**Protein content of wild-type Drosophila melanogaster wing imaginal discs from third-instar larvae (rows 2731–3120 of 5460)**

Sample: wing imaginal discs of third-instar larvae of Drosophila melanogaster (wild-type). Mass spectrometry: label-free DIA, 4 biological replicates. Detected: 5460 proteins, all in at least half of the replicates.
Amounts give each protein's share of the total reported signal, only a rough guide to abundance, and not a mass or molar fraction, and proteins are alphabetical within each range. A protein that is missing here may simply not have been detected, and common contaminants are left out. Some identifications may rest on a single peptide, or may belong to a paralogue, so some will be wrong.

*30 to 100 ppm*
gene	description
15010468	Haloacid dehalogenase-like hydrolase domain-containing protein 2
18w	18 wheeler
Abl/Erk7/Btk	Tyrosine-protein kinase Abl
Ack	Activated Cdc42 kinase Ack
Acox1	Acyl-coenzyme A oxidase 1
ACSL1	Long-chain-fatty-acid--CoA ligase
Ank2	Ankyrin 2, isoform U
anon-EST:fe1H12	LD31969p
Apc2	APC-like, isoform A
Aprt	Adenine phosphoribosyltransferase
Aps	diphosphoinositol-polyphosphate diphosphatase
Arl2	ADP-ribosylation factor-like protein 2
Arp6	Actin-related protein 6
Art7	Protein arginine N-methyltransferase 7
Atg13	Autophagy-related protein 13 homolog
ATPsynG	ATP synthase subunit
aux	Auxilin, isoform A
Bcat	Branched-chain-amino-acid aminotransferase
BcDNA:GH19585	GH19585p
BcDNA:RE63412	E2 ubiquitin-conjugating enzyme
Bcs1	Mitochondrial chaperone BCS1
beg	Probable malonyl-CoA-acyl carrier protein transacylase, mitochondrial
BEST:GM10035	Uncharacterized protein, isoform C
Bet3	Trafficking protein particle complex subunit
Bet5	Trafficking protein particle complex subunit
betaG	IP10750p
Brd8	Bromodomain containing 8
BRWD3	BRWD3
btsz	Bitesize, isoform I
Bub1	Bub1 kinase, isoform A
Bug22	Cilia- and flagella-associated protein 20
cactin	Splicing factor Cactin
CaMKII	Calcium/calmodulin-dependent protein kinase type II alpha chain
cbc	Protein CLP1 homolog
Ccm3	Cerebral cavernous malformation 3
Cdc16	Cell division cycle 16
Cdc27	Cell division cycle 27, isoform A
Cdc50	CDC50, isoform A
cert	Ceramide transfer protein
CG10220	RH47216p
CG10341	H/ACA ribonucleoprotein complex non-core subunit NAF1
CG11007	Thioredoxin-related transmembrane protein 2 homolog
CG13690	Ribonuclease H2 subunit A
CG32795	Transmembrane protein 120 homolog
CG5021	Uncharacterized Golgi apparatus membrane protein-like protein CG5021
CG6316	LD47413p
CG7872	DnaJ homolog subfamily C member 25 homolog
CG8005	Probable deoxyhypusine synthase
CG8446-RE	FI15274p1
CHMP2B	Charged multivesicular body protein 2b
ci	Transcriptional activator cubitus interruptus
Cpr50Ca	Cuticular protein 50Ca
Csk	Tyrosine-protein kinase
CT23878	LD30178p
CT9987	GH07301p
cv-d	Crossveinless d
cyri	GH09096p
DCTN2-p50	Dynactin subunit 2
Dd	CTD nuclear envelope phosphatase 1 homolog
DEF8	Differentially expressed in FDCP 8 homolog
dgt1	KAT8 regulatory NSL complex subunit 2
Dh44-R2	Diuretic hormone 44 receptor 2, isoform B
Dmel\CG10914	RE23670p
Dmel\CG11474	Sugar phosphate phosphatase
Dmel\CG11586	LD44732p
Dmel\CG12010	AAA+ ATPase domain-containing protein
Dmel\CG12268	Fatty acyl-CoA reductase
Dmel\CG1227	non-specific serine/threonine protein kinase
Dmel\CG13367	EG:115C2.8 protein
Dmel\CG14441	Uncharacterized protein, isoform A
Dmel\CG14696	Arrestin C-terminal-like domain-containing protein
Dmel\CG15445	LD38858p
Dmel\CG17068	LP10161p
Dmel\CG17168	RE68879p
Dmel\CG17249	LD14179p
Dmel\CG17652	rRNA-processing protein UTP23 homolog
Dmel\CG2186	Uncharacterized protein, isoform C
Dmel\CG2812	Uncharacterized protein
Dmel\CG32069	Immediate early response 3-interacting protein 1
Dmel\CG3995	Regulatory protein zeste
Dmel\CG4829	Uncharacterized protein, isoform B
Dmel\CG5746	RH13835p
Dmel\CG6707	Phosphatidylinositol-4,5-bisphosphate 4-phosphatase
Dmel\CG7702	LP06937p
Dmel\CG7706	FHA domain-containing protein
Dmel\CG8060	BTB domain-containing protein
Dmel\CG8237	LD27256p
Dmel\CG8372	LP11186p
Dmel\CG8531	LD27406p
Dmel\CG8607	Uncharacterized protein
Dmel\CG8888	GH26015p
Dmel\CG9581	GH19483p
Dmel\CG9643	Protein-lysine N-methyltransferase CG9643
DNaseII	Deoxyribonuclease II
dome	Cytokine receptor
Duox	Dual oxidase
E2f2	Transcription factor E2F2
EG:63B12.11	GEO02601p1
eIF4EHP	Eukaryotic translation initiation factor 4E homologous protein, isoform B
Eig71Ee	Ecdysone-induced gene 71Ee
EloB	Elongin B
EMC8-9	ER membrane protein complex subunit 8/9 homolog
Enoph	Enolase-phosphatase E1
Epg5	Ectopic P granules protein 5 homolog
Eph	receptor protein-tyrosine kinase
fat-spondin	Spondin-1
FeCh	Ferrochelatase, mitochondrial
FER/Shark	Tyrosine-protein kinase Fer
Fntb	Protein farnesyltransferase subunit beta
fru	Sex determination protein fruitless
fry	Protein furry
fu	Serine/threonine-protein kinase fused
futsch	Microtubule-associated protein futsch
Gk1	glycerol kinase
Golgin84	Golgin-84
Grip71	Grip71
Grip75	Gamma-tubulin complex component 4 homolog
grn	GATA-binding factor C
GstO3	Glutathione S transferase O3
gus	Protein gustavus
Hacd2	Very-long-chain (3R)-3-hydroxyacyl-CoA dehydratase
HDAC3	Histone deacetylase
hop	Tyrosine-protein kinase hopscotch
idc	Identity crisis
Idgf3	Chitinase-like protein Idgf3
IKKbeta	Inhibitor of nuclear factor kappa-B kinase subunit beta
Impbeta11	Importin beta11
IntS12	Integrator complex subunit 12
Isha	Insulator su(Hw) mRNA adaptor, isoform B
JIL-1	Chromosomal serine/threonine-protein kinase JIL-1
KdelR	ER lumen protein-retaining receptor
Klp98A	Kinesin-like protein Klp98A
ko	FI21431p1
l(1)10Bb	Protein BUD31 homolog
l(2)05714	Lethal (2) 05714, isoform B
l(2)37Cd	Lethal (2) 37Cd
l(2)gd1	Coiled-coil and C2 domain-containing protein 1-like
l(3)87Df	Cytochrome c oxidase assembly protein COX20, mitochondrial
LD05530	Uncharacterized protein, isoform B
Lint-1	L(3)mbt interacting protein 1, isoform A
Lint-O	L(3)mbt interactor in ovarian somatic cells, isoform A
Liprin-beta	AT31531p
Lk6	non-specific serine/threonine protein kinase
LRP1	LDL receptor protein 1, isoform F
LRR	Leucine-rich repeat, isoform F
Lsm11	FI05704p
Madm	Nuclear receptor-binding protein homolog
Magi	LD27118p
mats	MOB kinase activator-like 1
Mccc2	Probable methylcrotonoyl-CoA carboxylase beta chain, mitochondrial
Med	Mothers against decapentaplegic homolog
mei-9	DNA repair endonuclease XPF
MetRS-m	Methionine--tRNA ligase, mitochondrial
Mettl1	tRNA (guanine-N(7)-)-methyltransferase
mfas	FI19380p1
mino	BcDNA.GH07066
mio	GATOR2 complex protein Mio
miple2	Midkine and pleiotrophin 2, isoform D
Mob3	MOB kinase activator-like 3
Mp	Multiplexin, isoform R
Mrp5	Multidrug resistance protein 5, isoform E
mRpS22	GH07821p
mRpS7	Small ribosomal subunit protein uS7m
mt:CoI	Cytochrome c oxidase subunit 1
mtTFB2	Dimethyladenosine transferase 2, mitochondrial
Mulk	Acylglycerol kinase, mitochondrial
N	Neurogenic locus Notch protein
nbs	Nibrin
NC2alpha	Negative cofactor 2alpha
ND-13B	NADH dehydrogenase (Ubiquinone) 13 kDa B subunit
ND-B14.7	NADH dehydrogenase [ubiquinone] 1 alpha subcomplex subunit 11
Nemp	Nuclear envelope integral membrane protein
Neos	Neosin, isoform A
nonA-l	Protein no-on-transient A
Npc2g	Niemann-Pick type C-2g, isoform A
Nplp2	Neuropeptide-like 2
NSD	Nuclear receptor binding SET domain protein
Nuak	Nuak1 ortholog, isoform M
Nubp1	Cytosolic Fe-S cluster assembly factor Nubp1 homolog
Nup188	Nucleoporin Nup188
OXA1L	BcDNA.GH02220
p190	LD40262p
Pak	Serine/threonine-protein kinase Pak
Pal1	Peptidyl-alpha-hydroxyglycine alpha-amidating lyase 1
Pcif1	FI17508p1
Pex16	Peroxisomal membrane protein PEX16
PhLP2	Phosducin-like protein 2
Pi3K92E	PI-3 kinase
Pka-C1	cAMP-dependent protein kinase catalytic subunit 1
PNPase	polyribonucleotide nucleotidyltransferase
PolE1	DNA polymerase epsilon catalytic subunit 1
Polr2C	DNA-directed RNA polymerase II subunit RPB3
pon	Partner of numb
pot	GH09980p
Ppox	Protoporphyrinogen oxidase
PRAS40	LOBE
pre-mod(mdg4)-V	Pre-mod(Mdg4)-V, isoform A
prod	Regulatory protein zeste
ps	RNA-binding protein Pasilla
Psn	Presenilin homolog
Ptcd3	Small ribosomal subunit protein mS39
Pten	Phosphatidylinositol 3,4,5-trisphosphate 3-phosphatase and dual-specificity protein phosphatase PTEN
Ptip	PAX transcription activation domain interacting protein
Ptpmeg2	Tyrosine-protein phosphatase non-receptor type 9
pug	C-1-tetrahydrofolate synthase, cytoplasmic
Pur-alpha	Purine-rich binding protein-alpha, isoform B
Qsox2	Sulfhydryl oxidase
Rassf	LD40758p
Rbcn-3A	Rabconnectin-3A
Rcd-1	CCR4-NOT transcription complex subunit 9
Reps	GH06923p
RhoGAP71E	Rho GTPase activating protein at 71E, isoform D
RhoGEF4	LD03170p
Rich	Guanine nucleotide exchange factor subunit Rich
RIOK1	Serine/threonine-protein kinase RIO1
robo1	Roundabout 1, isoform A
Roc2	RING-box protein 2
Rpp25	FI09323p
rudhira	Breast carcinoma-amplified sequence 3 homolog
SamDC	S-adenosylmethionine decarboxylase proenzyme
Sans	LD20463p
Sas-4	Spindle assembly abnormal 4
Sas-6	Spindle assembly abnormal protein 6 homolog
sbb	Scribbler, isoform J
SCAR	Wiskott-Aldrich syndrome protein family member
SCCRO4	DCN1-like protein 4
Sec71	LD29171p
Secp43	tRNA selenocysteine-associated protein 1
Sgs5bis	Sgs5bis
Sgt	LD24721p
shop	Sulfite oxidase, mitochondrial
Skel	Protein Skeletor, isoforms D/E
sl	1-phosphatidylinositol 4,5-bisphosphate phosphodiesterase gamma
slpr	Mitogen-activated protein kinase kinase kinase
Smyd5	Histone-lysine N-trimethyltransferase SMYD5
Spf30	Survival of motor neuron-related-splicing factor 30
SREBP	LP12374p
stan	Protocadherin-like wing polarity protein stan
stc	Protein shuttle craft
Su(P)	Prostaglandin E synthase 2
Syf2	Pre-mRNA-splicing factor Syf2
Tango1	Transport and Golgi organization protein 1
Tdp1	Tyrosyl-DNA phosphodiesterase 1
TfIIA-S	Transcription initiation factor IIA subunit 2
timeout	Timeout
Timmdc1	Complex I assembly factor TIMMDC1, mitochondrial
tkv	receptor protein serine/threonine kinase
Tom6	GEO13367p1
Topors	E3 ubiquitin-protein ligase Topors
Trf4-1	Non-canonical poly(A) RNA polymerase protein Trf4-1
Trs31	Trafficking protein particle complex subunit 5
Ttc7	Tetratricopeptide repeat domain 7, isoform A
Tti1	TELO2-interacting protein 1 homolog
Ube4A	Ubiquitin conjugation factor E4 A
ubl	Ubiquitin-like protein 5
Ufd4	E3 ubiquitin-protein ligase Ufd4
UKL	Peptidyl-prolyl cis-trans isomerase
Uqcc1	Ubiquinol-cytochrome c reductase complex assembly factor 1
Urod	Uroporphyrinogen decarboxylase
Vha68-3	H(+)-transporting two-sector ATPase
vls	Protein valois
Vps15	non-specific serine/threonine protein kinase
Vps33B	Vacuolar protein sorting 33B
Wdr92	IP21091p
Wsck	Putative inactive tyrosine-protein kinase Wsck
wun	Putative phosphatidate phosphatase
Wwox	WW domain-containing oxidoreductase
Xpc	DNA repair protein complementing XP-C cells homolog
Xpd	General transcription and DNA repair factor IIH helicase subunit XPD
YL-1	Vacuolar protein sorting-associated protein 72 homolog
zetaCOP	Coatomer subunit zeta

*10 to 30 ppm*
symbol	protein
152078_at	glutaryl-CoA dehydrogenase (ETF)
65K	RRM domain-containing protein
AcCoAS	Acetyl-coenzyme A synthetase
anon-WO0118547.268	Uncharacterized protein, isoform C
APC4	Anaphase-promoting complex subunit 4
Arl1	ADP-ribosylation factor-like protein 1
BicD	Protein bicaudal D
Brat1	Integrator complex assembly factor Brat1
CG12056	Neuferricin homolog
CG12259	Protein FAM50 homolog
CG3641	FI01402p
CG4196	Uncharacterized protein, isoform D
CG4622	Zinc finger CCHC domain-containing protein 8 homolog
CG6448	Uncharacterized protein, isoform K
CG7766	Probable phosphorylase b kinase regulatory subunit alpha
CG7860	Probable isoaspartyl peptidase/L-asparaginase CG7860
CG9890	Zinc finger protein 277
Chsy	Hexosyltransferase
ClpP	ATP-dependent Clp protease proteolytic subunit
Cpr12A	Cuticular protein 12A
Creld	RE58433p
CycH	Cyclin-H
Cyp4e1/Cyp4e2	Probable cytochrome P450 4e1
dbr	BcDNA.LD26519
DCTN5-p25	Dynactin subunit 5
Desat1	Desaturase 1, isoform A
Dgp-1	Dgp-1, isoform A
Dmel\CG10321	Uncharacterized protein, isoform B
Dmel\CG10600	Uncharacterized protein, isoform B
Dmel\CG10877	LP04613p
Dmel\CG11151	GEO07753p1
Dmel\CG11839	Zinc finger protein 830
Dmel\CG11970	BcDNA.LD23876
Dmel\CG13390	Mitochondrial ribosome-associated GTPase 2
Dmel\CG13676	Uncharacterized protein, isoform A
Dmel\CG14564	DUF4794 domain-containing protein
Dmel\CG17233	Uncharacterized protein, isoform C
Dmel\CG17493	Uncharacterized protein, isoform B
Dmel\CG18547	IP11040p
Dmel\CG2701	EG:95B7.9 protein
Dmel\CG2926	PHD and RING finger domain-containing protein 1
Dmel\CG32708	Activator of basal transcription 1
Dmel\CG34132	Mitochondrial import inner membrane translocase subunit
Dmel\CG4291	FI17537p1
Dmel\CG4611	RE45108p
Dmel\CG4914	LP11612p
Dmel\CG6985	LD15939p
Dmel\CG7011	Endoplasmic reticulum-Golgi intermediate compartment protein 3
Dmel\CG7369	FI23912p1
Dmel\CG9391	Inositol-1-monophosphatase
Dmel\CG9586	Coiled-coil domain-containing protein 43
dRbm7	RRM domain-containing protein
ecd	Protein ecdysoneless
EG:8D8.3	EG:8D8.3 protein
EG:BACR37P7.1	Hexosyltransferase
enc	Protein encore
esc	Polycomb protein esc
fdl	Probable beta-hexosaminidase fdl
fs(2)ltoPP43	Probable RNA polymerase II nuclear localization protein SLC7A6OS
GH20028p	NFX1-type zinc finger-containing protein 1
Gprk2	G protein-coupled receptor kinase 2
grp	Serine/threonine-protein kinase grp
Idgf1	Chitinase-like protein Idgf1
IntS14	Integrator complex subunit 14
Irbp	ATP-dependent DNA helicase 2 subunit 1
janA	Sex-regulated protein janus-A
l(1)G0196	Inositol hexakisphosphate and diphosphoinositol-pentakisphosphate kinase
Lamtor2	Ragulator complex protein LAMTOR2 homolog
lt	Vacuolar protein sorting-associated protein 41 homolog
MED16	Mediator of RNA polymerase II transcription subunit 16
MED27	Mediator of RNA polymerase II transcription subunit 27
mfrn	Mitoferrin
mib1	E3 ubiquitin-protein ligase mind-bomb
mib2	RING-type E3 ubiquitin transferase
Mipp2	Multiple inositol polyphosphate phosphatase 1
Mlf	Myeloid leukemia factor
Mlp60A/Mlp84B	Muscle LIM protein 1
Mon1	Vacuolar fusion protein MON1 homolog
mRpS14	28S ribosomal protein S14, mitochondrial
Naus	CTTNBP2 N-terminal-like protein
Nek2	non-specific serine/threonine protein kinase
noi	Splicing factor 3A subunit 3
Ntan1	N-terminal amidohydrolase 1, isoform C
Nubp2	Cytosolic Fe-S cluster assembly factor Nubp2 homolog
Nup54	Probable nucleoporin Nup54
omd	Integrator complex subunit 5
Oseg4	WD repeat-containing protein 35
Patj	Patj homolog
PheRS-m	Probable phenylalanine--tRNA ligase, mitochondrial
Plp	Pericentrin-like protein, isoform F
Pngl	Peptide-N(4)-(N-acetyl-beta-glucosaminyl)asparagine amidase
PNKP	FI07206p
Polr3D	FI04119p
Polr3E	LD32951p
Pop1	FI18256p1
put	Serine/threonine-protein kinase receptor
RagC-D	GH16429p
RhoGAP19D	Rho GTPase activating protein at 19D, isoform D
Sap30	Histone deacetylase complex subunit SAP30 homolog
Sara	Zinc finger FYVE domain-containing protein
scny	Ubiquitin carboxyl-terminal hydrolase 36
shu	Inactive peptidyl-prolyl cis-trans isomerase shutdown
Spf45	Splicing factor 45
Su(dx)/Nedd4	E3 ubiquitin-protein ligase Su(dx)
Su(var)3-3	Possible lysine-specific histone demethylase 1
Syx13	LD27581p
Syx1A	Syntaxin-1A
Tbp	TATA-box-binding protein
Tgt	Queuine tRNA-ribosyltransferase catalytic subunit
tko	Small ribosomal subunit protein uS12m
Tmem63	Mechanosensitive cation channel Tmem63
trr	Histone-lysine N-methyltransferase trr
unmet	Carnosine N-methyltransferase unmet
vers	LD20590p
vito	Nucleolar protein 12
Vps11	Vacuolar protein sorting-associated protein 11 homolog
Vps24	GH14561p
Vps53	Vacuolar protein sorting-associated protein 53 homolog
ZAP3	ZAP3, isoform E